Cavia porcellus IDH3G (Isocitrate dehydrogenase)

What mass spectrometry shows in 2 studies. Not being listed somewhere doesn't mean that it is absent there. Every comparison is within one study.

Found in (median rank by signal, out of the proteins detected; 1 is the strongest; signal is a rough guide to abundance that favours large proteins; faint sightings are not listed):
• retina — #800 of 6600 (1 study)
• sclera — #820 of 6100 (1 study)
• cochlea — #670 of 1300 (1 study)
• choroid — #1500 of 6700 (1 study)